PF3D7_0526200 (ADP-ribosylation factor GTPase-activating protein 2) in Plasmodium falciparum

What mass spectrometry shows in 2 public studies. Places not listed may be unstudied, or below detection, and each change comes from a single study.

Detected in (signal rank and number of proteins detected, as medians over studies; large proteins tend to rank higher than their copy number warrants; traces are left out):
* cultured cells (Plasmodium falciparum with Homo sapiens) | #1600 of 2500 (1 study)

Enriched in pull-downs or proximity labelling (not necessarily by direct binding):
* rapalog vs no rapalog (C-terminal miniTurbo) [streptavidin pull-downs from asynchronous blood-stage Plasmodium falciparum parasites with endogenously tagged AP1 mu subunit and C-terminally fused miniTurbo]: 3.7× (n=2)
* rapalog vs no rapalog (N-terminal miniTurbo) [streptavidin pull-downs from asynchronous blood-stage Plasmodium falciparum parasites with endogenously tagged AP1 mu subunit and N-terminally fused miniTurbo]: 8.3× (n=2)